# Hvcn1 (Voltage-gated hydrogen channel 1) in Mus musculus

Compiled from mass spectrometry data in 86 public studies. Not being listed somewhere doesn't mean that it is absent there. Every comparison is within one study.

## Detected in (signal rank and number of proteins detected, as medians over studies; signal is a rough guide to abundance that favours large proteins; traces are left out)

liver-recruited macrophages | #230 of 4600 (1 study)
spinal cord macrophages | #960 of 8400 (1 study)
bone marrow-derived dendritic cells | #680 of 2900 (2 studies, 300 to 1100)
cultured microglia | #1100 of 7000 (1 study)
alveolar macrophages | #830 of 4000 (1 study)
Hoxb8-derived neutrophils | #960 of 3900 (1 study)
spleen B cells | #1300 of 5900 (2 studies, 1000 to 1500)
splenic red pulp macrophages | #1300 of 6400 (1 study)
Hoxb8-derived macrophages | #1100 of 4300 (1 study)
lung neutrophils | #1100 of 4000 (2 studies, 420 to 1900)
bone marrow-derived macrophages (Mus musculus with Mycobacterium avium) | #840 of 2100 (1 study)
peritoneal macrophages | #1500 of 6800 (1 study)
bone marrow-derived dendritic cells (Mus musculus with Murine coronavirus) | #920 of 2600 (1 study)
B cells | #1500 of 6000 (3 studies, 610 to 2400)
bone marrow neutrophils | #1200 of 4000 (3 studies, 1100 to 1700)
bone marrow pro/pre-B cells | #1300 of 4200 (1 study)
activated B cells | #2000 of 7800 (2 studies, 1700 to 2200)
synovial fluid | #1100 of 2000 (1 study)
bone marrow | #1900 of 6200 (3 studies, 1400 to 2000)
blood myeloid cells | #2000 of 6000 (1 study)
preosteoclasts | #2000 of 5600 (1 study)
T cells | #1800 of 4000 (1 study)
peritoneal exudate cells | #2000 of 4700 (1 study)
microglia | #2500 of 6300 (7 studies, 1100 to 6500)
CD8+ T cells | #2700 of 6800 (3 studies, 2200 to 4200)
AML cells | #2400 of 5600 (1 study)
marginal zone B cells | #2400 of 4900 (1 study)
splenic marginal zone B cells | #2400 of 4900 (1 study)
lymph node T cells | #3000 of 7000 (1 study)
activated splenocytes | #2600 of 5000 (1 study)
spleen T cells | #2200 of 3300 (1 study)
peritoneal mast cells | #2600 of 4700 (1 study)
BV-2 cells | #3400 of 8100 (1 study)
naive CD8+ T cells | #2500 of 4300 (1 study)
spleen | #3100 of 6100 (9 studies, middle half 2100 to 3700)
cancer-associated fibroblasts | #3200 of 5500 (1 study)
liver sinusoidal endothelial cells | #3500 of 6500 (1 study)
bone marrow-derived macrophages | #3400 of 6100 (5 studies, 850 to 3900)
bone marrow monocytes | #2900 of 4200 (1 study)
Th2 cells | #3900 of 7200 (1 study)
calvaria | #3200 of 4600 (1 study)
CD4+ T cells | #4300 of 6600 (6 studies, 2500 to 5000)
bone marrow inflammatory monocytes | #4600 of 6700 (1 study)
ML-1 cells | #4800 of 7000 (1 study)
IMG microglial cells | #5100 of 7700 (2 studies, 4800 to 5400)

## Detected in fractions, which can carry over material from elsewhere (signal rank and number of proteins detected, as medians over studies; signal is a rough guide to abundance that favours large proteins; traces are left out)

B16-F1 cells, extracellular vesicles | #160 of 1500 (1 study)
bone marrow-derived macrophages, phagosomes | #220 of 2100 (1 study)
B16-F1R2 cells, extracellular vesicles | #230 of 1500 (1 study)
B16-F10 cells, extracellular vesicles | #260 of 1400 (2 studies, 240 to 290)
B16-F10 cells, protein aggregates | #360 of 1400 (1 study)
bone marrow, membranes | #2500 of 8500 (1 study)

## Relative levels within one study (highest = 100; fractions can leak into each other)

spleen 100, lung 17, thymus 4
cultured microglia 100, microglia 19, BV-2 cells 11
bone marrow 100, lung 37, spleen 32

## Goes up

splenic CD23+ B cells from mice, purified and stimulated in vitro | TLR9 ligand added vs none, in wild-type B cells stimulated with anti-IgM and anti-CD40 | 1.3× (n=4)
membrane fraction of bone marrow cells from INR leukemic mice co-cultured with bone marrow endothelial cells | Compound 27 Elovl1 inhibitor (7 days) vs vehicle | 2.1× (n=3)
bone marrow-derived macrophages differentiated in vitro with M-CSF from C57BL/6J mice | LPS plus dexamethasone vs LPS alone (24 h) | 1.5× (n=4)
bone marrow-derived macrophages from C57BL/6 mice differentiated in culture with M-CSF | PGN4.9 nanoadjuvant vs no nanoadjuvant, in IL-4-polarised macrophages | 8.5× (n=3)
epididymal visceral white adipose tissue of mice | 8 weeks high-fat diet vs 8 weeks regular chow | quantified only in HFD 8 wk (n=5)
epididymal visceral white adipose tissue of mice | 4 weeks high-fat diet then 4 weeks chow vs 8 weeks regular chow | quantified only in HFD then chow (n=5)
medium conditioned for 24 h by gonadal white adipose tissue adipocytes from high-fat-diet-fed mice | medium from Atg7 knockout adipocytes vs medium from wild type adipocytes, both on high-fat diet | 2.1× (n=4)
neutrophils differentiated from mouse Hoxb8 cells for 4 days vs mouse Hoxb8 cell-derived progenitors, before differentiation | day 4 neutrophils vs day 0 progenitors, control cells | 13× (n=3)
immortalized adult-derived mouse microglial (IMG) cells | Kdm5b knockout pool vs wild type | 1.8× (n=3)
immortalized adult-derived mouse microglial (IMG) cells | Kdm5b knockout pool vs wild type, both untreated | 2.3× (n=3)
immortalized adult-derived mouse microglial (IMG) cells | Kdm5b knockout pool vs wild type, both with 50 mM ethanol for 24 h | 2× (n=3)
immortalized adult-derived mouse microglial (IMG) cells | Kdm5b knockout pool vs wild type, both with interleukin-4 for 24 h | 2.5× (n=3)
immortalized adult-derived mouse microglial (IMG) cells | Kdm5b knockout pool vs wild type, both with LPS for 24 h | 2× (n=3)
lung tissue of mice | bleomycin vs saline, in Vcan heterozygous mice | 3.5× (n=3)
cultured primary mouse mast cells | IL-4 vs untreated | 1.7× (n=4)
cultured primary mouse mast cells | IgE and IL-4 vs untreated | 1.7× (n=4)
cultured primary mouse mast cells | IgE, IL-4 and IL-33 vs untreated | 1.5× (n=4)
right ventricle of mice | Pkp2 conditional knockout vs control | 1.6× (n=5)
back skin of adult mice | imiquimod with vehicle gel vs vehicle gel only | 2.4× (n=6)
spleen of C57BL/6J mice | 4 weeks vs 1 week of age | 4× (n=10)
splenic B cells from adult C57BL/6J mice | fluvastatin pre-treatment vs none, both LPS + IL-4 in cholesterol-free medium | 1.5× (n=4)
in vitro polarised CD4+ T cells from spleen and lymph nodes of mice | HDAC1 knockout vs wild type, under classical Th2 polarisation | 1.4× (n=4)

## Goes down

primary B cells from mouse lymph nodes, activated in culture | LPS + IL-4 stimulation vs naive | 2.1× (n=3)
B cells purified from lymph nodes of adult C57BL/6 mice | anti-CD40 (40 h) vs naive | 1.8× (n=3)
B cells purified from lymph nodes of adult C57BL/6 mice | anti-CD40 + IL-4 (40 h) vs naive | 2.3× (n=3)
B cells purified from lymph nodes of adult C57BL/6 mice | anti-IgM (40 h) vs naive | 4.9× (n=3)
B cells purified from lymph nodes of adult C57BL/6 mice | anti-IgM + anti-CD40 (40 h) vs naive | 5.5× (n=3); this study has 2 more such comparisons
FACS-sorted blood progenitor cells from mice | GATA-2 -77 enhancer mutant vs wild type | 2.3× (n=3)
sorted CD45-intermediate B220-intermediate IgM-negative pro- and pre-B cell precursors from bone marrow of mice | leukemia with heterozygous mutant IL7R vs control pro/pre-B cells | 2.2× (n=3)
sorted CD45-intermediate B220-intermediate IgM-negative pro- and pre-B cell precursors from bone marrow of mice | leukemia with homozygous mutant IL7R vs control pro/pre-B cells | 8.6× (n=3)
CD8+ T cells from wild-type mice | CD3/CD28 stimulation for 48 h vs not stimulated, Foxk1 knockout | 3.8× (n=4)
mouse MIN6 pancreatic beta-cells | Tmed6 knockdown vs control | 1.5× (n=4)
subcutaneous white adipose tissue of male C57BL/6J mice | cold (5 °C) vs thermoneutral (30 °C), 3 weeks | 1.8× (n=5)

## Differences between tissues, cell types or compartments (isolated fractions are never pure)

Mus musculus | pDC vs cDC1 | 4.4× higher (n=4)
Mus musculus | pDC vs cDC2 | 2.6× higher (n=4)
Mus musculus T-cell blasts | TIS vs parental cell lysate | 19× higher (n=3)
Mus musculus T-cell blasts | exosomes vs parental cell lysate | 39× higher (n=3)
Mus musculus T-cell blasts | TIS vs parental cell lysate | quantified only in CD8 TIS (n=3)
Mus musculus T-cell blasts | exosomes vs parental cell lysate | quantified only in CD8 exosomes (n=3)
Mus musculus | thymus vs spleen | 26× lower (n=3)